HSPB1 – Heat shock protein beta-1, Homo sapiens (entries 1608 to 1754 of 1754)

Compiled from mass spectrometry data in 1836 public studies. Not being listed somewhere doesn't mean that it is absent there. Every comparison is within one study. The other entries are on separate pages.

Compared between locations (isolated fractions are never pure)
- MoVes vs small EVs — extracellular vesicles from human MDA-MB-231 breast cancer cells — 3.3x lower (n=3)
- MDA-MB-453 exosomes vs MCF7 exosomes — Homo sapiens extracellular vesicles — 14x lower (n=4)
- monocytes vs CD8+ T cells — Homo sapiens — 2.8x lower (n=4)
- hSYN1::dTomato+ neurons vs SOX2::EGFP+ progenitors at day 40 — Homo sapiens — 1.8x lower (n=3)
- hSYN1::dTomato+ neurons vs SOX2::EGFP+ progenitors at day 60 — Homo sapiens — 4x lower (n=3)
- hSYN1::dTomato+ neurons vs SOX2::EGFP+ progenitors at day 90 — Homo sapiens — 3.4x lower (n=3)
- hSYN1::dTomato+ neurons vs SOX2::EGFP+ progenitors at day 120 — Homo sapiens — 2.5x lower (n=3)
- ductal organoids vs exocrine tissue — Homo sapiens — 42x lower (n=2)
- islets vs exocrine tissue, non-pregnant — Homo sapiens — 1.9x lower (n=6)
- PC3 vs 22RV1 cells, both vehicle controls in full medium — Homo sapiens — 3.6x lower (n=2)
- RKO cells vs iPSCs — Homo sapiens — 7.2x higher (n=3)
- SCC-25 cells vs HSC-6 cells — Homo sapiens — 11x higher (n=3)
- tumor cell compartment vs stroma compartment, primary tumor — Homo sapiens — 5.7x lower (n=12)
- small extracellular vesicles vs cell lysate — human SW480 colorectal cancer cells — 1.8x lower (n=3)
- large extracellular vesicles vs cell lysate — human SW480 colorectal cancer cells — 1.9x lower (n=3)
- small extracellular vesicles vs cell lysate — human SW620 colorectal cancer cells — 2.9x lower (n=3)
- large extracellular vesicles vs cell lysate — human SW620 colorectal cancer cells — 2.1x lower (n=3)
- extruded nanovesicles vs whole cell lysate — Homo sapiens trophectoderm stem cells — 6.2x lower (n=5)
- extracellular vesicles vs whole cell lysate — Homo sapiens trophectoderm stem cells — 1.7x lower (n=6)
- U-937 cells vs Jurkat cells — Homo sapiens — 9.1x higher (n=3, technical repeats)
- visceral vs subcutaneous adipose tissue — Homo sapiens — 1.5x higher (n=32)
- whole adipose tissue vs stromal vascular fraction — Homo sapiens — 1.7x higher (n=7)

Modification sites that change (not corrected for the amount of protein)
- K114 ubiquitylation (GlyGly on lysine) (P04792): atrial fibrillation vs sinus rhythm — left atrial appendage tissue of patients undergoing cardiac valve surgery — 1.5x lower (n=3)
- K123 ubiquitination (GlyGly-Lys) (P04792): SARS-CoV-2 infection (24 h) vs mock — human A549-ACE2 cells — 1.7x higher (n=4)
- K123 acetylation (P04792): KANSL2 knockout vs wild type — human JJN3 multiple myeloma cells — 1.9x lower (n=4)
- K123 ubiquitylation (GlyGly on lysine) (P04792): atrial fibrillation vs sinus rhythm — left atrial appendage tissue of patients undergoing cardiac valve surgery — 1.7x lower (n=3)
- K198 ubiquitination (GlyGly-Lys) (P04792): SARS-CoV-2 infection (24 h) vs mock — human A549-ACE2 cells — 2.3x higher (n=4)
- S15 phosphorylation (P04792): HBSS starvation (1 h) vs fed DMEM — human A549 cells — 4.1x higher (n=6)
- S15 phosphorylation (P04792): 10% serum (10 min) vs untreated — human BT-474 cells — 1.6x higher (n=4)
- S15 phosphorylation (P04792): 10% serum (10 min) vs untreated — human cardiac myocytes (HCM) in culture — 3.1x higher (n=4)
- S15 phosphorylation (P04792): VEGFA (5 min) vs untreated — human coronary artery endothelial cells in culture — 5.2x higher (n=4)
- S15 phosphorylation (P04792): VEGFA (15 min) vs untreated — human coronary artery endothelial cells in culture — 16x higher (n=4)
- S15 phosphorylation (P04792): 10% serum (10 min) vs untreated — human DLD-1 cells — 3x higher (n=4)
- S15 phosphorylation (P04792): 10% serum (10 min) vs untreated — human HaCaT cells — 4.8x higher (n=4)
- S15 phosphorylation (P04792): Salmonella infection (30 min) vs uninfected — human HCT116 cells — 9.4x higher (n=3)
- S15 phosphorylation (P04792): Salmonella infection (2 h) vs uninfected — human HCT116 cells — 2.3x higher (n=3)
- S15 phosphorylation (P04792): Salmonella infection for 2 h vs 30 min — human HCT116 cells — 4x lower (n=3)
- S15 phosphorylation (P04792): advanced heart failure vs non-failing control — left ventricle myocardium of adult humans — 2.4x higher (n=8)
- S15 phosphorylation (P04792): long-term oestrogen deprivation (LTED) vs estradiol-supplemented wild type — human MCF7 breast cancer cells — 4.9x lower (n=3)
- S15 phosphorylation (P04792): tamoxifen-resistant (TAMR) vs parental, both serum-starved and unstimulated — human MCF7 breast cancer cells — 6.3x higher (n=3)
- S15 phosphorylation (P04792): 10% serum (10 min) vs untreated — human ML-1 cells — 2x higher (n=4)
- S15 phosphorylation (P04792): z-VAD-FMK added to carfilzomib vs carfilzomib alone — human MM.1S multiple myeloma cells — 2.7x higher (n=3)
- S15 phosphorylation (P04792): cisplatin for 24 h vs untreated, V5-CT45 cells — human OVCAR5 ovarian cancer cells — quantified only in CT45 untreated (n=4)
- S15 phosphorylation (P04792): vvDD-IL2 vaccinia virus infection vs mock — human PANC-1 pancreatic carcinoma cells — 2.5x higher (n=4)
- S15 phosphorylation (P04792): USP7 inhibitor (2 h) vs untreated — human retinal pigment epithelial cells — 2.7x higher (n=3)
- S15 phosphorylation (P04792): USP7 inhibitor (4 h) vs untreated — human retinal pigment epithelial cells — 3.5x higher (n=2)
- S15 phosphorylation (P04792): okadaic acid vs untreated — human retinal pigment epithelial cells — 4.4x higher (n=3)
- S15 phosphorylation (P04792): DYRK1A(WT)-SFB overexpression vs parental — human RPE-1 retinal pigment epithelial cells — 1.9x lower (n=4)
- S15 phosphorylation (P04792): kinase-dead DYRK1A(K188R)-SFB vs wild-type DYRK1A-SFB overexpression — human RPE-1 retinal pigment epithelial cells — 2.7x higher (n=4)
- S15 phosphorylation (P04792): LB-100 (4 µM, 12 h) vs untreated — human SW-480 colorectal adenocarcinoma cells — 3.7x higher (n=4)
- S15 phosphorylation (P04792): soluble Siglec-9 glycopolypeptide vs vehicle, both with LPS for 5 min — CMAS knockout THP-1 macrophages stimulated with LPS — 3.4x higher (n=3)
- S15 phosphorylation (P04792): lipid-tethered Siglec-9 glycopolypeptide vs vehicle, both with LPS for 5 min — CMAS knockout THP-1 macrophages stimulated with LPS — 19x higher (n=3)
- S15 phosphorylation (P04792): 10 µM L41 (72 h) vs untreated — human U251 glioblastoma cells — 1.5x higher (n=4)
- S15 phosphorylation (P04792): ionizing irradiation vs untreated, RNA-Bee lysis — human U2OS osteosarcoma cells — 1.8x higher (n=3)
- S176 phosphorylation (P04792): CRP-XL (10 µg/ml, 5 min) vs resting — washed blood platelets from healthy adult volunteers — 1.6x higher (n=5)
- S176 phosphorylation (P04792): 10% serum (10 min) vs untreated — human cardiac myocytes (HCM) in culture — 1.7x higher (n=4)
- S176 phosphorylation (P04792): MRTX1257 (24 h) vs DMSO — human MIA PaCa-2 pancreatic cancer cells — 1.7x higher (n=4)
- S176 phosphorylation (P04792): vvDD-IL2 vaccinia virus infection vs mock — human PANC-1 pancreatic carcinoma cells — 1.8x higher (n=4)
- S176 phosphorylation (P04792): USP7 inhibitor (2 h) vs untreated — human retinal pigment epithelial cells — 2.3x higher (n=3)
- S176 phosphorylation (P04792): USP7 inhibitor (4 h) vs untreated — human retinal pigment epithelial cells — 3.1x higher (n=2)
- S176 phosphorylation (P04792): okadaic acid vs untreated — human retinal pigment epithelial cells — 2.2x higher (n=3)
- S176 phosphorylation (P04792): MRTX1257 (72 h) vs DMSO — human SW837 colorectal cancer cells — 1.3x higher (n=4)
- S176 phosphorylation (P04792): lipid-tethered Siglec-9 glycopolypeptide vs vehicle, both with LPS for 5 min — CMAS knockout THP-1 macrophages stimulated with LPS — 1.4x higher (n=3)
- S176 phosphorylation (P04792): TNF (15 min) vs untreated — human U937 cells (control clones) — 3.1x higher (n=7)
- S199 phosphorylation (P04792): Salmonella infection (30 min) vs uninfected — human HCT116 cells — 1.6x higher (n=3)
- S199 phosphorylation (P04792): monkeypox virus infection (24 h) vs mock — human foreskin fibroblast HFF-1 cells — quantified only in MPXV 24 h (n=5)
- S199 phosphorylation (P04792): ARS-1620 (24 h) vs DMSO — human MIA PaCa-2 pancreatic cancer cells grown in 3D ultra-low adherence culture — 4.1x higher (n=3)
- S199 phosphorylation (P04792): MRTX1257 (24 h) vs DMSO — human MIA PaCa-2 pancreatic cancer cells — 2.8x higher (n=4)
- S199 phosphorylation (P04792): vvDD-IL2 vaccinia virus infection vs mock — human PANC-1 pancreatic carcinoma cells — 2.7x higher (n=4)
- S199 phosphorylation (P04792): copanlisib (24 h) vs vehicle control (24 h) — human pancreatic ductal adenocarcinoma cells — 2.5x higher (n=3)
- S199 phosphorylation (P04792): copanlisib plus subasumstat (24 h) vs vehicle control (24 h) — human pancreatic ductal adenocarcinoma cells — 2.4x higher (n=3)
- S199 phosphorylation (P04792): USP7 inhibitor (2 h) vs untreated — human retinal pigment epithelial cells — 1.4x higher (n=3)
- S199 phosphorylation (P04792): USP7 inhibitor (4 h) vs untreated — human retinal pigment epithelial cells — 1.9x higher (n=2)
- S199 phosphorylation (P04792): differentiated adipocytes (solvent) vs preadipocytes — differentiated human SGBS adipocytes at day 12 vs human SGBS preadipocytes — 1.5x higher (n=4)
- S199 phosphorylation (P04792): MRTX1257 (72 h) vs DMSO — human SW837 colorectal cancer cells — 1.6x higher (n=4)
- S65 phosphorylation (P04792): CRP-XL (10 µg/ml, 5 min) vs resting — washed blood platelets from healthy adult volunteers — 5.2x higher (n=5)
- S65 phosphorylation (P04792): 10% serum (10 min) vs untreated — human BT-474 cells — 5x higher (n=4)
- S65 phosphorylation (P04792): 10% serum (10 min) vs untreated — human cardiac myocytes (HCM) in culture — 15x higher (n=4)
- S65 phosphorylation (P04792): 10% serum (10 min) vs untreated — human DLD-1 cells — 12x higher (n=4)
- S65 phosphorylation (P04792): 10% serum (10 min) vs untreated — human HaCaT cells — 11x higher (n=4)
- S65 phosphorylation (P04792): 10% serum (10 min) vs untreated — human ML-1 cells — 4.3x higher (n=4)
- S65 phosphorylation (P04792): z-VAD-FMK added to carfilzomib vs carfilzomib alone — human MM.1S multiple myeloma cells — 2.7x higher (n=3)
- S65 phosphorylation (P04792): USP7 inhibitor (2 h) vs untreated — human retinal pigment epithelial cells — 1.5x higher (n=3)
- S65 phosphorylation (P04792): USP7 inhibitor (4 h) vs untreated — human retinal pigment epithelial cells — 2.1x higher (n=2)
- S65 phosphorylation (P04792): okadaic acid vs untreated — human retinal pigment epithelial cells — 1.6x higher (n=3)
- S65 phosphorylation (P04792): 2 µM rosiglitazone vs solvent control — differentiated human SGBS adipocytes at day 12 — 4x lower (n=4)
- S65 phosphorylation (P04792): SCF (8 min) vs untreated — human skin-derived mast cells cultured from skin — 2.6x higher (n=3)
- S65 phosphorylation (P04792): SCF (30 min) vs untreated — human skin-derived mast cells cultured from skin — 3.4x higher (n=3)
- S65 phosphorylation (P04792): SCF (8 min) vs untreated — human skin-derived mast cells cultured from foreskin tissue — 2.6x higher (n=3)
- S65 phosphorylation (P04792): SCF (30 min) vs untreated — human skin-derived mast cells cultured from foreskin tissue — 3.4x higher (n=3)
- S65 phosphorylation (P04792): lipid-tethered Siglec-9 glycopolypeptide vs vehicle, both with LPS for 5 min — CMAS knockout THP-1 macrophages stimulated with LPS — 1.8x higher (n=3)
- S78 phosphorylation (P04792): CT45 siRNA vs control siRNA, untreated — human 59M ovarian cancer cells — 1.8x higher (n=4)
- S78 phosphorylation (P04792): lapatinib (24 h) vs DMSO — human OE19 oesophageal adenocarcinoma cells — 2.6x lower (n=3)
- S78 phosphorylation (P04792): vvDD-IL2 vaccinia virus infection vs mock — human PANC-1 pancreatic carcinoma cells — 2.3x higher (n=4)
- S78 phosphorylation (P04792): SCF (8 min) vs untreated — human skin-derived mast cells cultured from skin — 3.5x higher (n=3)
- S82 phosphorylation (P04792): hypoxia and glucose deprivation vs normoxia and glucose-replete — human 5637 bladder cancer cells — 2.2x higher (n=3)
- S82 phosphorylation (P04792): HBSS starvation (1 h) vs fed DMEM — human A549 cells — 3.3x higher (n=6)
- S82 phosphorylation (P04792): SARS-CoV-2 infection (24 h) vs mock — human A549-ACE2 cells — 2.3x higher (n=3)
- S82 phosphorylation (P04792): CRP-XL (10 µg/ml, 5 min) vs resting — washed blood platelets from healthy adult volunteers — 1.7x higher (n=5)
- S82 phosphorylation (P04792): 10% serum (10 min) vs untreated — human cardiac myocytes (HCM) in culture — 2.3x higher (n=4)
- S82 phosphorylation (P04792): VEGFA (25 ng/ml, 15 min) vs untreated — human coronary artery endothelial cells in culture — 4x higher (n=4)
- S82 phosphorylation (P04792): 10% serum (10 min) vs untreated — human DLD-1 cells — 2.3x higher (n=4)
- S82 phosphorylation (P04792): 10% serum (10 min) vs untreated — human HaCaT cells — 4.2x higher (n=4)
- S82 phosphorylation (P04792): Salmonella infection (30 min) vs uninfected — human HCT116 cells — 2.5x higher (n=3)
- S82 phosphorylation (P04792): Salmonella infection (2 h) vs uninfected — human HCT116 cells — 1.7x higher (n=3)
- S82 phosphorylation (P04792): Salmonella infection for 2 h vs 30 min — human HCT116 cells — 1.6x lower (n=3)
- S82 phosphorylation (P04792): advanced heart failure vs non-failing control — left ventricle myocardium of adult humans — 1.7x higher (n=8)
- S82 phosphorylation (P04792): monkeypox virus infection (12 h) vs mock — human foreskin fibroblast HFF-1 cells — 1.7x higher (n=5)
- S82 phosphorylation (P04792): overnight delay vs direct processing, both snap-frozen — mononuclear cells from acute myeloid leukemia patient blood, snap-frozen — 2.8x lower (n=2)
- S82 phosphorylation (P04792): FGF4 (1 h) vs untreated — human MCF-7 breast cancer cells — 2.2x higher (n=3)
- S82 phosphorylation (P04792): MRTX1257 (24 h) vs DMSO — human MIA PaCa-2 pancreatic cancer cells — 2.2x higher (n=4)
- S82 phosphorylation (P04792): 10% serum (10 min) vs untreated — human ML-1 cells — 1.8x higher (n=4)
- S82 phosphorylation (P04792): 18 nM carfilzomib (24 h) vs DMSO — human MM.1S multiple myeloma cells — 16x higher (n=3)
- S82 phosphorylation (P04792): 10 nM carfilzomib (24 h) vs DMSO — human MM.1S multiple myeloma cells — 45x higher (n=3)
- S82 phosphorylation (P04792): z-VAD-FMK added to carfilzomib vs carfilzomib alone — human MM.1S multiple myeloma cells — 2.4x higher (n=3)
- S82 phosphorylation (P04792): cisplatin for 24 h vs untreated, V5 control cells — human OVCAR5 ovarian cancer cells — 1.7x lower (n=4)
- S82 phosphorylation (P04792): cisplatin for 24 h vs untreated, V5-CT45 cells — human OVCAR5 ovarian cancer cells — 1.8x lower (n=4)
- S82 phosphorylation (P04792): DYRK1B-SFB overexpression (doxycycline, 36 h) vs DYRK1B control line — human RPE1 epithelial cells — 1.4x higher (n=2)
- S82 phosphorylation (P04792): 2 µM rosiglitazone vs solvent control — differentiated human SGBS adipocytes at day 12 — 4.4x higher (n=4)
- S82 phosphorylation (P04792): differentiated adipocytes (solvent) vs preadipocytes — differentiated human SGBS adipocytes at day 12 vs human SGBS preadipocytes — 19x lower (n=4)
- S82 phosphorylation (P04792): SCF (8 min) vs untreated — human skin-derived mast cells cultured from skin — 2.1x higher (n=3)
- S82 phosphorylation (P04792): SCF (30 min) vs untreated — human skin-derived mast cells cultured from skin — 1.8x higher (n=3)
- S82 phosphorylation (P04792): SCF (8 min) vs untreated — human skin-derived mast cells cultured from foreskin tissue — 2.1x higher (n=3)
- S82 phosphorylation (P04792): SCF (30 min) vs untreated — human skin-derived mast cells cultured from foreskin tissue — 1.8x higher (n=3)
- S82 phosphorylation (P04792): 4 days vs 0 min of differentiation — human pluripotent stem cells differentiating into cerebral organoids — 1.7x lower (n=4)
- S82 phosphorylation (P04792): LB-100 (4 µM, 12 h) vs untreated — human SW-480 colorectal adenocarcinoma cells — 1.9x higher (n=4)
- S82 phosphorylation (P04792): longdaysin (10 µM, 48 h) vs DMSO — human U2OS cells — 1.4x lower (n=3)
- S82 phosphorylation (P04792): roscovitine (10 µM, 48 h) vs DMSO — human U2OS cells — 1.9x lower (n=3)
- S82 phosphorylation (P04792): hypertonic shock for 5 min vs untreated control — human WTC11 induced pluripotent stem cells in pluripotency medium — 7.4x higher (n=4)
- S83 phosphorylation (P04792): vvDD-IL2 vaccinia virus infection vs mock — human PANC-1 pancreatic carcinoma cells — 2.4x higher (n=4)
- S83 phosphorylation (P04792): USP7 inhibitor (2 h) vs untreated — human retinal pigment epithelial cells — 1.5x higher (n=3)
- S83 phosphorylation (P04792): USP7 inhibitor (4 h) vs untreated — human retinal pigment epithelial cells — 2.2x higher (n=2)
- S83 phosphorylation (P04792): okadaic acid vs untreated — human retinal pigment epithelial cells — 2.5x higher (n=3)
- S83 phosphorylation (P04792): DYRK1B-SFB overexpression (doxycycline, 36 h) vs DYRK1B control line — human RPE1 epithelial cells — 1.9x higher (n=2)
- S86 phosphorylation (P04792): 10% serum (10 min) vs untreated — human BT-474 cells — 1.6x lower (n=4)
- S86 phosphorylation (P04792): MRTX1257 (24 h) vs DMSO — human MIA PaCa-2 pancreatic cancer cells — 1.6x higher (n=4)
- S86 phosphorylation (P04792): copanlisib (24 h) vs vehicle control (24 h) — human pancreatic ductal adenocarcinoma cells — 2.5x higher (n=3)
- S86 phosphorylation (P04792): copanlisib plus subasumstat (24 h) vs vehicle control (24 h) — human pancreatic ductal adenocarcinoma cells — 2.4x higher (n=3)
- S86 phosphorylation (P04792): USP7 inhibitor (2 h) vs untreated — human retinal pigment epithelial cells — 1.6x higher (n=3)
- S86 phosphorylation (P04792): USP7 inhibitor (4 h) vs untreated — human retinal pigment epithelial cells — 1.7x higher (n=2)
- S86 phosphorylation (P04792): DYRK1B-SFB overexpression (doxycycline, 36 h) vs DYRK1B control line — human RPE1 epithelial cells — 1.8x higher (n=2)
- S98 phosphorylation (P04792): 10% serum (10 min) vs untreated — human cardiac myocytes (HCM) in culture — 2x lower (n=4)
- S98 phosphorylation (P04792): 10% serum (10 min) vs untreated — human ML-1 cells — 1.5x lower (n=4)
- S98 phosphorylation (P04792): copanlisib (24 h) vs vehicle control (24 h) — human pancreatic ductal adenocarcinoma cells — 2.6x higher (n=3)
- S98 phosphorylation (P04792): copanlisib plus subasumstat (24 h) vs vehicle control (24 h) — human pancreatic ductal adenocarcinoma cells — 2.6x higher (n=3)
- T202 phosphorylation (P04792): copanlisib (24 h) vs vehicle control (24 h) — human pancreatic ductal adenocarcinoma cells — 3.1x higher (n=3)
- T202 phosphorylation (P04792): copanlisib plus subasumstat (24 h) vs vehicle control (24 h) — human pancreatic ductal adenocarcinoma cells — 3.2x higher (n=3)